# Protein content of healthy human hippocampus [1-531 of 4780]

Hippocampal tissue from people without epilepsy was collected as the control material for a study of temporal lobe epilepsy with hippocampal sclerosis. Tissue from several individuals was lysed in urea, combined in equal protein amounts into one pool, digested with trypsin and measured with isobaric (TMT) labels. The hippocampus is a cortical structure central to memory, and it is the most common site of seizure onset and neuronal loss in temporal lobe epilepsy.

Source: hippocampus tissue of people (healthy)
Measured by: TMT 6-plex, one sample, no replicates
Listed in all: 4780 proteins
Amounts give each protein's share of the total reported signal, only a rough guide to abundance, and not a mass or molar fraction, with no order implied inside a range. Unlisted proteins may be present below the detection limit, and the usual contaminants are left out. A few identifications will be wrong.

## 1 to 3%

SPTAN1
SPTBN1

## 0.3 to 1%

ACTB
ALB
ALDOA
ANK2
ATP1A3
ATP5F1A
ATP5F1B
CKB
CLTC
CNP
DNM1
DPYSL2
DYNC1H1
ENO1
GAPDH
GFAP
HSP90AA1
HSPA8
MAP1A
MAP1B
MAP2
MBP
MDH1
MDH2
NEFM
NSF
PGK1
PKM
PLEC
PLP1
STXBP1
SYN1
TUBA1A
TUBB2A
UCHL1
YWHAE

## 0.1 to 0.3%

ACO2
ACTN1
AHNAK
ALDH2
ALDH6A1
ALDOC
AMPH
ANXA6
AP2A1
AP2B1
ATP1A1
ATP1A2
ATP1B1
ATP2A2
ATP2B1
ATP5PO
ATP6V0A1
ATP6V1A
ATP6V1B2
ATP6V1E1
BASP1
BIN1
BSN
CALM1
CAMK2A
CAND1
CCT2
CCT5
CCT8
CFL1
CKMT1A
CNTN1
CRMP1
CRYAB
CS
DBI
DDAH1
DLG4
EEF1A2
EEF2
ENO2
EPB41L1
EPB41L3
FASN
FLNA
GDA
GDI1
GLUD1
GNAO1
GNB2
GOT1
GOT2
GPD2
GPI
GSN
HADHA
HBA1
HBB
HBD
HK1
HSP90AB1
HSP90B1
HSPA12A
HSPA1B
HSPA2
HSPA4
HSPA5
HSPA9
HSPD1
HSPE1
HSPH1
IDH2
IMMT
INA
LDHB
MACF1
MAOB
MAP4
MAP6
MAPK1
MAPT
MSN
MYH10
MYH9
MYO5A
NAPB
NCAM1
NDUFS1
NEFL
NFASC
NNT
NPEPPS
OPA1
OXCT1
PACSIN1
PARK7
PDHA1
PDHB
PEBP1
PFKM
PFKP
PGAM1
PPIA
PPP3CA
PRDX1
PRDX2
PRDX3
PRKCA
PTPRZ1
PYGB
RAB3A
SDHA
SEPTIN11
SEPTIN7
SH3GL2
SLC1A2
SLC25A4
SNAP25
SNAP91
SNCA
SNCG
SPTBN2
STIP1
STX1A
STX1B
SUCLA2
SYN2
SYNJ1
SYT1
TKT
TLN2
TNR
TPI1
TUBB3
TUBB4A
TUBB4B
UBA1
VCAN
VCP
VDAC1
VDAC2
VIM
VSNL1
WDR1
YWHAG
YWHAH
YWHAZ

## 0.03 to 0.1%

A2M
AAK1
AARS1
ABAT
ACADVL
ACAT1
ACLY
ACOT7
ACTA2
ACTN4
ACTR1A
ACTR2
ACTR3
ADD1
ADD2
ADH5
AHCY
AHCYL1
AK3
AKAP12
AKR1A1
AKR1B1
ALDH1A1
ALDH1L1
ALDH4A1
ALDH5A1
ALDH7A1
ALDH9A1
ANK3
ANXA5
AP2A2
AP2M1
AP3B2
APOE
ARF3
ARHGDIA
ARPC1A
ARPC2
ATIC
ATL1
ATP2B2
ATP2B4
ATP5F1C
ATP5IF1
ATP5PD
ATP6V0D1
ATP6V1C1
ATP6V1H
ATP8A1
BAIAP2
BCAN
C3
CA1
CA2
CACNA2D1
CADM3
CADPS
CALB1
CALB2
CAMK2B
CAMK2D
CAMKV
CANX
CAP1
CAP2
CAPZA2
CAPZB
CBR1
CCT3
CCT4
CCT6A
CCT7
CD47
CD9
CDC42BPB
CISD1
CKAP5
CLASP2
CLIP2
CNDP2
CNTNAP1
CORO1A
CORO1C
COX4I1
COX5A
COX5B
CPNE6
CRYM
CRYZ
CSDE1
CSRP1
CTNNA2
CTNNB1
CTNND2
CTSD
CTTN
CYCS
CYFIP2
DBN1
DCLK1
DCTN1
DCTN2
DDX1
DLAT
DLD
DLG2
DLST
DMTN
DMXL2
DNAJC6
DNM1L
DNM3
DPP6
DPYSL3
DPYSL4
DPYSL5
DST
DSTN
DYNLL2
ECHS1
EEA1
EHD3
EIF4A2
EIF5A
EPB41L2
EPS15L1
ERC2
ESD
ETFA
ETFB
EZR
FABP3
FABP5
FARSB
FH
FLOT1
FSCN1
FTH1
GATD3
GDI2
GLOD4
GLS
GLUL
GNAI2
GNAQ
GNB1
GPM6A
GPRIN1
GRIA2
GSTM2
GSTM3
GSTO1
GSTP1
H2BC12
HADHB
HAPLN1
HAPLN2
HNRNPA2B1
HNRNPD
HNRNPL
HNRNPU
HOMER1
HPCA
HSPA4L
HYOU1
ICAM5
IDH3A
IDH3B
IGSF8
KBTBD11
KIF21A
KIF2A
KIF5C
KLC1
KPNB1
L1CAM
LASP1
LDHA
LGALS1
LMNA
LMNB2
LONP1
LRP1
LRPPRC
LSAMP
MAG
MAP2K1
MAPRE2
MAPRE3
MARCKS
ME3
MOG
MTHFD1
MTPN
MYO18A
NAPA
NAPG
NCAM2
NCAN
NCDN
NCKAP1
NCL
NDRG2
NDUFA7
NDUFA9
NDUFS2
NDUFV1
NDUFV2
NEFH
NHERF1
NIPSNAP2
NME1
NPTN
NRCAM
OGDH
OGT
OLA1
OMG
OPCML
OTUB1
OXR1
P0DOX5 – Immunoglobulin gamma-1 heavy chain
P4HB
PABPC1
PADI2
PAFAH1B1
PAK1
PALM
PC
PCLO
PCMT1
PDCD6IP
PDE2A
PDHX
PDIA3
PEA15
PFKL
PFN1
PFN2
PGD
PGM1
PGM2L1
PHB1
PHB2
PHGDH
PI4KA
PLCB1
PLS3
PLXNA4
PPFIA3
PPIB
PPP2R1A
PPP3R1
PRDX5
PRDX6
PRKACB
PRKAR2B
PRKCB
PRKCG
PSAP
PSAT1
PSD3
PTK2B
PTPN11
QDPR
RAB10
RAB14
RAB1A
RAB2A
RAB7A
RAC1
RAD23B
RAN
RAP1GDS1
RHOA
RNH1
ROCK2
RPS27A
RTN1
RTN4
RUFY3
SCRN1
SELENBP1
SEPTIN2
SEPTIN3
SEPTIN4
SEPTIN5
SEPTIN8
SERPINA1
SFXN1
SGIP1
SH3GLB2
SIRPA
SIRT2
SLC12A5
SLC1A3
SLC25A11
SLC25A12
SLC25A22
SLC25A3
SLC25A5
SLC3A2
SLC8A2
SOD1
SOD2
SRCIN1
SRI
ST13
STMN1
SUCLG1
SV2A
SYNE1
SYNGAP1
SYP
TAGLN
TAGLN3
TALDO1
TCP1
TF
THY1
TLN1
TMOD2
TNC
TOMM70
TPM3
TPM4
TPPP
TRIM2
TUBA4A
TUBB
TUBB6
TUFM
TXN
UBE2N
UGP2
UQCRC1
UQCRC2
USP14
USP5
VAPA
VCL
VDAC3
VPS35
WDR7
YARS1
YWHAQ

Cytoskeletal proteins lead the list, including non-erythrocytic spectrins, tubulins and actin, together with myelin components (MBP, PLP1, CNP), the astrocyte filament GFAP and neuronal markers such as MAP2, neurofilaments and the synaptic proteins synapsin-1, STXBP1, NSF and dynamin-1. Glycolytic enzymes and the neuronal Na+/K+-ATPase alpha-3 subunit are also prominent, which fits the high energy demand of brain tissue. Albumin and hemoglobin come from blood retained in the tissue. Values are each protein's share of the total signal in one pooled sample from four individuals, so they are not absolute amounts and do not show variation between people.